# Small molecules in cultured uninfected human red blood cells by GC-MS

Human erythrocytes from healthy donors were kept in RPMI 1640 with human serum and hypoxanthine under the same conditions as parallel Babesia divergens cultures, but without parasites. Washed cell pellets were extracted in cold methanol, derivatized, and analysed by gas chromatography–mass spectrometry. This covers sugars, organic acids, polyols, free fatty acids and sterols.

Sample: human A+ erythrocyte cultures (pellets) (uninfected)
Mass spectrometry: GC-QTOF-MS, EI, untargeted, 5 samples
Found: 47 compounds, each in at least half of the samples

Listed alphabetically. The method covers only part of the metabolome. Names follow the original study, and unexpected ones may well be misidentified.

2-Hydroxybutyric acid
2-Hydroxyglutaric acid
Adrenic acid
Alanine
Aminomalonic acid
Arabitol or Ribitol
Arachidic acid
Arachidonic acid
Cholesterol
Citramalic acid
Cysteine
Dihomo-gamma-linolenic acid
Docosahexaenoic acid
Docosapentaenoic acid
Eicosadienoic acid
Eicosapentaenoic acid
Eicosenoic acid
Erythronic acid
Ethanolamine
Fructose
Fucose or 6-Deoxyglucose
Galactose
Gluconic acid or Galactonic acid
Glucose
Glutaric acid
Glyceric acid
Glycerol
Glycerol 1-phosphate
Glycerol 2-phosphate
Hexose
Linoleic acid
Linolenic acid
Myristic acid
Oleic acid
Oxalic acid
Palmitic acid
Palmitoleic acid
Pentadecanoic acid
Phosphodimethylethanolamine
Phosphoric acid
Picolinic acid
Sorbitol
Stearic acid
Threonic acid
Uracil
Urea
Vaccenic acid

The list includes glucose and other hexoses, polyols such as sorbitol and arabitol or ribitol, and a range of saturated and polyunsaturated free fatty acids along with cholesterol. These reflect both red cell membrane lipids and components taken up from the serum-supplemented medium.